**Homo sapiens THOC1, THO complex subunit 1 (entries 1 to 225 of 677)**

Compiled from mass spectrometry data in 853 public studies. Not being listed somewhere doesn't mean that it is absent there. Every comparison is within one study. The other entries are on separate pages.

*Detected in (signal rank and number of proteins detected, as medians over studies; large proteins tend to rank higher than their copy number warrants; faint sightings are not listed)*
- osteosarcoma cells: #680 of 7100 (1 study)
- cultured breast cell line: #680 of 6900 (1 study)
- LM2 cells: #740 of 7400 (1 study)
- D283 Med cells: #910 of 9600 (1 study)
- embryoid bodies: #830 of 7200 (1 study)
- NALM-6 cells: #910 of 8100 (1 study)
- VL-17A cells: #820 of 6100 (1 study)
- RC-K8 cells: #930 of 7800 (1 study)
- Flp-In T-REx 293 cells: #970 of 8300 (1 study)
- 1321N1 cells: #1100 of 11000 (1 study)
- TEX cells: #900 of 6800 (1 study)
- Ewing sarcoma xenograft tumors (Homo sapiens with Mus musculus): #840 of 5600 (1 study)
- A549 cells (Homo sapiens with Simian adenovirus Y25 with Severe acute respiratory syndrome coronavirus 2): #960 of 6400 (1 study)
- giant cell tumor of bone cells: #1000 of 7000 (1 study)
- NCI-H929 cells: #1100 of 8500 (1 study)
- Huh7 cells (Homo sapiens with SARS coronavirus): #980 of 6500 (1 study)
- NCI-H1568 cells: #1000 of 7200 (1 study)
- Huh7 cells (Homo sapiens with MERS coronavirus): #1100 of 6900 (1 study)
- K029A cells: #1000 of 6600 (1 study)
- 293T cells (Homo sapiens with Severe acute respiratory syndrome coronavirus 2): #1100 of 7600 (1 study)
- iPSC-derived neural cells: #1200 of 8300 (1 study)
- JJN-3 cells: #1200 of 8400 (1 study)
- OCI-Ly1 cells: #1200 of 7900 (1 study)
- TIG-3 cells: #1100 of 6700 (1 study)
- acute myeloid leukemia cells: #900 of 4300 (1 study)
- cervical squamous cell carcinoma cells: #1100 of 6300 (1 study)
- proximal tubular epithelial cells: #1200 of 6400 (1 study)
- MEL202 R625G-DEG cells: #1300 of 7900 (1 study)
- KYSE-270 cells: #1300 of 8300 (1 study)
- embryonic stem cells: #1200 of 7100 (6 studies, 920 to 2700)
- THP-1 macrophages (Homo sapiens with Vaccinia virus): #1200 of 7200 (1 study)
- PSN1 cells: #1400 of 8900 (1 study)
- N/TERT-1 keratinocytes: #1200 of 6900 (1 study)
- EA.hy926 cells: #1400 of 7900 (2 studies, 1300 to 1400)
- NCI-H660 cells: #1500 of 9500 (1 study)
- iPSC-derived neuronal cells: #1300 of 7600 (1 study)
- SNU-C5 cells (Homo sapiens with Escherichia coli): #1500 of 9100 (1 study)
- RH36 cells: #1000 of 4300 (1 study)
- KBM-7 cells: #1400 of 7500 (1 study)
- MCF7 and T47D cells: #1400 of 7400 (1 study)
- skin tumor: #1300 of 6500 (1 study)
- bone marrow mesenchymal stem cells: #1400 of 7100 (1 study)
- SNU-C5 cells: #1500 of 8000 (1 study)
- 1411H cells: #750 of 2100 (1 study)
- Ewing sarcoma cells: #1400 of 7300 (1 study)
- DAOY cells: #1300 of 5900 (2 studies)
- HL-60 cells: #1300 of 5500 (4 studies, 720 to 1500)
- BT-20 cells: #1300 of 6000 (2 studies, 1200 to 1400)
- Flp-In 293 cells: #1500 of 7700 (1 study)
- LS180 cells: #1800 of 11000 (1 study)
- COR-L24 cells: #1600 of 8500 (1 study)
- OPM-2 cells: #1600 of 8100 (1 study)
- Jurkat cells: #1400 of 6200 (17 studies, middle half 910 to 1800)
- soleus muscle: #1400 of 5800 (1 study)
- HFFF2 cells (Homo sapiens with Human betaherpesvirus 5): #1500 of 6800 (1 study)
- HCCLM3 cells: #1400 of 5800 (1 study)
- stem cell-derived cerebral organoids: #1400 of 5600 (1 study)
- MDA-MB-231-LM2 cells: #1400 of 5600 (1 study)
- VM-Cub-1 cells: #900 of 2400 (1 study)
- AMO-1 cells: #1300 of 5300 (1 study)
- cancer cell lines: #1600 of 6900 (2 studies, 1300 to 1800)
- neural progenitor cells: #1500 of 6500 (4 studies, 700 to 2300)
- MOLT-4 cells: #1400 of 5600 (2 studies)
- UT-7 cells: #1500 of 5900 (1 study)
- HFFF-TERT fibroblasts: #1600 of 6900 (2 studies, 1400 to 1700)
- iPSC-derived microglia: #1600 of 6700 (2 studies, 1000 to 2100)
- LP-1 cells: #1700 of 8100 (1 study)
- foreskin fibroblasts: #1600 of 7200 (1 study)
- SU.86.86 cells: #1700 of 7900 (1 study)
- pleura: #1400 of 5500 (1 study)
- K562 cells: #1500 of 5900 (23 studies, middle half 1300 to 1800)
- luminal progenitor cells: #1500 of 5800 (1 study)
- double-positive cells: #1500 of 5800 (1 study)
- SUM159PT cells: #1500 of 5600 (5 studies, 1100 to 3300)
- LNCaP cells: #1500 of 6000 (7 studies, 900 to 2400)
- LM3 cells: #1400 of 5300 (1 study)
- MCF10A cells: #1700 of 7200 (5 studies, 1400 to 2800)
- PLB-985 cells: #1500 of 5900 (1 study)
- 293T cells: #1400 of 5400 (2 studies, 1100 to 1800)
- neurons: #1500 of 5800 (1 study)
- HFFF-TERT fibroblasts (Homo sapiens with Vaccinia virus): #1600 of 6900 (2 studies, 1500 to 1800)
- MIA PaCa-2 cells: #1500 of 6100 (8 studies, middle half 1300 to 1700)
- A549-hACE2 cells: #1600 of 6700 (1 study)
- MFM223 and MDA-MB-231 cells: #1700 of 6900 (1 study)
- CD34+ hematopoietic stem/progenitor cells: #1700 of 7000 (1 study)
- A549-hACE2 cells (Homo sapiens with Severe acute respiratory syndrome coronavirus 2): #1600 of 6700 (1 study)
- HLE-B3 cells: #1400 of 4600 (1 study)
- VCaP cells: #1600 of 6300 (2 studies)
- BT-549 cells: #1500 of 5900 (4 studies, 1200 to 2300)
- GP2d cells: #1600 of 6200 (1 study)
- CD4+ T cells: #1800 of 7700 (3 studies, 780 to 1900)
- cultured cancer cells: #1900 of 8300 (1 study)
- SK-MEL-28 cells: #2100 of 11000 (1 study)
- urothelial tumoroids: #1300 of 3800 (1 study)
- HEK293T cells: #1600 of 5700 (37 studies, middle half 1400 to 2400)
- iPSC-derived cardioids: #1400 of 4600 (1 study)
- SEM cells: #1900 of 8100 (1 study)
- HEK293 Flp-In cells: #1900 of 8400 (1 study)
- WaGa cells (Homo sapiens with Merkel cell polyomavirus): #1400 of 4200 (1 study)
- HBLAK cells: #1000 of 2400 (1 study)
- HEL92.1.7 cells: #1600 of 5800 (1 study)
- endothelial colony forming cells: #1900 of 8300 (1 study)
- JeKo-1 cells: #1600 of 5500 (1 study)
- ovarian clear cell carcinoma cells: #1600 of 6100 (1 study)
- telencephalic organoids: #1600 of 5900 (1 study)
- MDA-MB-468 cells: #1700 of 6200 (4 studies, 1200 to 1800)
- SW620 cells: #1700 of 6700 (4 studies, 1600 to 2200)
- Huh7 cells (Homo sapiens with Severe acute respiratory syndrome coronavirus 2): #1600 of 5900 (2 studies, 920 to 2400)
- fibroblasts (Homo sapiens with Murine respirovirus): #1800 of 7300 (1 study)
- fibroblasts (Homo sapiens with Human betaherpesvirus 5): #1800 of 6900 (1 study)
- osteoblasts: #1800 of 7100 (1 study)
- U1 cells (Homo sapiens with Human immunodeficiency virus 1): #1700 of 6400 (1 study)
- TT cells: #2000 of 8100 (1 study)
- U937 cells: #1600 of 5400 (6 studies, 820 to 2000)
- HEK293 cells: #1800 of 6700 (38 studies, middle half 1400 to 2300)
- mobilized peripheral blood CD34+ cells: #2000 of 8300 (1 study)
- T24 cells: #1600 of 5700 (3 studies, 930 to 3000)
- medulloblastoma: #1900 of 7700 (2 studies, 1800 to 2100)
- gastric cancer cell lines: #1900 of 7500 (1 study)
- OE33 cells: #1600 of 5500 (1 study)
- MCF-7 cells: #1700 of 6100 (22 studies, middle half 1500 to 2000)
- A549 cells (Homo sapiens with Influenza A virus): #1900 of 7100 (4 studies, 1100 to 2900)
- iPSC-derived cardiac cells: #1800 of 6800 (1 study)
- OCI-AML2 cells: #1600 of 5200 (2 studies, 1400 to 1800)
- Huh7 cells: #1900 of 7400 (9 studies, middle half 1500 to 2300)
- HT-29 cells: #1900 of 7500 (5 studies, 1200 to 2200)
- HFFF-TERT fibroblasts (Homo sapiens with Human betaherpesvirus 5): #1900 of 7000 (2 studies, 1500 to 2300)
- A1847 cells: #1500 of 4400 (1 study)
- U-87 MG cells: #2000 of 7900 (2 studies, 1900 to 2100)
- OVCAR-8 cells: #1800 of 6300 (2 studies, 1700 to 1800)
- MD55A3 cells: #2000 of 7700 (1 study)
- AML blasts: #1700 of 5800 (2 studies)
- fibroblasts: #1900 of 7300 (3 studies, 1900 to 2400)
- astrocytes (Homo sapiens with Human immunodeficiency virus 1 with Severe acute respiratory syndrome coronavirus 2): #1700 of 5600 (1 study)
- RD cells: #2000 of 7700 (2 studies, 1300 to 2700)
- GSC456 glioblastoma stem cells: #1900 of 7000 (1 study)
- urothelial tumor cells: #1400 of 3700 (1 study)
- urothelial cells: #2000 of 7500 (1 study)
- renal proximal tubular epithelial cells: #2000 of 7500 (1 study)
- colorectal cancer organoids: #1800 of 6300 (2 studies, 1500 to 2100)
- MOLM-13 cells: #1700 of 5800 (3 studies, 1600 to 2900)
- OCI-AML5 cells: #1800 of 5900 (1 study)
- SIG-M5 cells: #1800 of 5800 (1 study)
- renal proximal tubular epithelial cells (Homo sapiens with BK polyomavirus): #2000 of 7500 (1 study)
- medulloblastoma tumor: #2100 of 8300 (1 study)
- ML-2 cells: #1800 of 5800 (1 study)
- RPMI-8226 cells: #1800 of 6200 (2 studies, 1500 to 2200)
- HFFF-TERT fibroblasts (Homo sapiens with human cytomegalovirus): #1800 of 5800 (1 study)
- urothelial cells (Homo sapiens with BK polyomavirus): #2000 of 7500 (1 study)
- ME-1 cells: #1800 of 5800 (1 study)
- A673 cells: #1800 of 5900 (2 studies, 1400 to 2200)
- MM.1S cells: #1700 of 5600 (8 studies, middle half 1600 to 2000)
- leukemic stem/progenitor cells: #2100 of 7800 (1 study)
- SNU-387 cells: #1900 of 6300 (2 studies, 1200 to 2500)
- OECM-1 cells: #1900 of 6700 (1 study)
- fibroblasts (Homo sapiens with human cytomegalovirus): #1900 of 6600 (1 study)
- RT-112 cells: #1200 of 2600 (1 study)
- Ramos cells: #1700 of 5500 (4 studies, 1400 to 3300)
- induced pluripotent stem cells: #2000 of 7300 (17 studies, middle half 1400 to 2200)
- SH-SY5Y cells: #2000 of 7500 (12 studies, middle half 1600 to 2500)
- SF188 cells: #1200 of 2800 (1 study)
- UM-UC-3 cells: #1500 of 4100 (2 studies, 990 to 2100)
- KG-1 cells: #1800 of 6000 (1 study)
- RS4;11 cells: #1800 of 5800 (1 study)
- peripheral blood leukemia cells: #1800 of 5600 (3 studies, 1700 to 2000)
- T-ALL cells: #1600 of 4800 (2 studies, 1300 to 1900)
- Calu-3 cells: #2000 of 7400 (2 studies, 880 to 3200)
- metastatic pancreatic ductal adenocarcinoma tumor: #2000 of 7000 (1 study)
- peripheral blood mononuclear cells: #1900 of 6100 (4 studies, 810 to 3600)
- SW480 cells: #2000 of 6900 (7 studies, 1700 to 2400)
- A549 cells (Homo sapiens with Human adenovirus C serotype 5): #1800 of 5600 (1 study)
- HK-2 cells: #1600 of 4600 (2 studies)
- Caco-2 cells (Homo sapiens with Severe acute respiratory syndrome coronavirus 2): #1700 of 5100 (4 studies, 1100 to 2700)
- SCC13 cells: #1600 of 4400 (1 study)
- prostate tumor orthograft (Homo sapiens with Mus musculus): #1300 of 3000 (1 study)
- pancreatic cancer cells: #1900 of 6300 (3 studies, 1200 to 2800)
- NB4 cells: #1700 of 4900 (2 studies, 1500 to 1900)
- HT-1080 cells: #1900 of 6200 (4 studies, 1300 to 2600)
- NT2 cells: #1900 of 6100 (2 studies, 1200 to 2700)
- 1BR3-hTERT cells: #2100 of 7400 (1 study)
- MKL-1 cells (Homo sapiens with Merkel cell polyomavirus): #1600 of 3900 (1 study)
- Ishikawa cells: #1800 of 5400 (2 studies, 1700 to 1900)
- MDA-MB-231 cells: #1900 of 5600 (22 studies, middle half 1300 to 2100)
- SiHa cells (Homo sapiens with Human papillomavirus type 16): #1600 of 3900 (1 study)
- NCI-H23 cells: #1800 of 5400 (2 studies, 1500 to 2200)
- prostate cancer cells: #2300 of 8400 (2 studies, 2200 to 2400)
- PL-21 cells: #1900 of 5700 (1 study)
- pluripotent stem cells: #1900 of 5600 (1 study)
- LS174T cells: #1700 of 4700 (2 studies, 1300 to 2200)
- RKO cells: #2000 of 5900 (7 studies, 1000 to 2500)
- KG-1a cells: #2000 of 6000 (1 study)
- mesangial cells: #2100 of 6800 (1 study)
- pericytes (Homo sapiens with Severe acute respiratory syndrome coronavirus 2): #2100 of 6500 (1 study)
- PC-3 cells: #2100 of 6600 (8 studies, middle half 1900 to 2400)
- astrocytes (Homo sapiens with Severe acute respiratory syndrome coronavirus 2): #1900 of 5600 (1 study)
- pericytes (Homo sapiens with Human immunodeficiency virus 1 with Severe acute respiratory syndrome coronavirus 2): #2100 of 6500 (1 study)
- OVCAR-3 cells: #2400 of 8700 (2 studies, 2300 to 2400)
- H460 cells: #1800 of 4800 (2 studies)
- GAMG cells: #2100 of 7000 (2 studies, 2000 to 2300)
- HSMM-C3 cells: #1700 of 4100 (1 study)
- HepG2 cells: #2100 of 6400 (18 studies, middle half 1800 to 2600)
- HMy2.C1R cells: #2300 of 7700 (1 study)
- kidney tubular epithelial cells: #2500 of 9200 (1 study)
- T-REx-293 cells: #2200 of 7100 (2 studies, 1700 to 2600)
- Hs 578T cells: #2000 of 5600 (2 studies, 1400 to 2600)
- Calu-3 cells (Homo sapiens with Severe acute respiratory syndrome coronavirus 2): #2200 of 7400 (4 studies, 1100 to 3300)
- peripheral blood leukocytes: #1700 of 4100 (1 study)
- AML cells: #2000 of 5800 (4 studies, 460 to 3600)
- KARPAS-45 cells: #1500 of 3400 (1 study)
- Kasumi-1 cells: #1800 of 4500 (3 studies, 1400 to 1900)
- HAP1 cells: #2200 of 7100 (11 studies, middle half 1500 to 2400)
- EOL-1 cells: #2000 of 5900 (1 study)
- Mast97 cells: #2500 of 8700 (1 study)
- HMC3 cells: #2400 of 8100 (2 studies, 1900 to 2900)
- HPB-ALL cells: #1500 of 3200 (1 study)
- pericytes: #2100 of 6500 (1 study)
- lymphoma cell lines: #2500 of 9100 (1 study)
- ventricular zone: #1400 of 2600 (1 study)
- SD-1 cells: #2000 of 5700 (1 study)
- KM12 cells: #2000 of 5500 (2 studies, 1600 to 2400)
- HPAF-II cells: #1900 of 4900 (1 study)
- trophectoderm-like cells: #2500 of 8600 (1 study)
- SK-N-BE(2) cells (Homo sapiens with Human alphaherpesvirus 3): #2000 of 5600 (1 study)
- THP-1 cells (Homo sapiens with Semliki Forest virus): #1900 of 4900 (1 study)
- MDA-MB-435 cells: #1200 of 2000 (1 study)